== RPL23AA Large ribosomal subunit protein uL23z, Arabidopsis thaliana ==

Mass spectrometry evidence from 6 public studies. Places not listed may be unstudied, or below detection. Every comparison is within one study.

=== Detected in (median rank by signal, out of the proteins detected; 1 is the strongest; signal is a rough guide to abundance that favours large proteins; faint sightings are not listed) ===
seed  #110 of 7800 (1 study)
seedling (Arabidopsis thaliana with Actinacidiphila bryophytorum)  #350 of 2400 (1 study)
seedling (Arabidopsis thaliana with Actinacidiphila cocklensis)  #380 of 2400 (1 study)
leaf epidermis (Arabidopsis thaliana with Fusarium graminearum)  #1100 of 3600 (1 study)
leaf epidermis  #1700 of 3700 (1 study)

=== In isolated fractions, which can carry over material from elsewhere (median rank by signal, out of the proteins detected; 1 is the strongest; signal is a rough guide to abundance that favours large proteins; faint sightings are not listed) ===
shoot, thylakoids  #560 of 2600 (1 study)

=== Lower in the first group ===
seedlings of Arabidopsis thaliana Col-0 | 150 mM NaCl for 2 days vs untreated, in Col-0 | 6.9× (n=3)
Arabidopsis thaliana Col-0 plants | nitrogen starvation vs control with nitrogen | 1.8× (n=4)
Arabidopsis thaliana plants | nitrogen starvation vs control with nitrogen, in atg7 knockout | 2.2× (n=4)
Arabidopsis thaliana plants | nitrogen starvation vs control with nitrogen, in atg8 nine-gene mutant | 1.7× (n=4)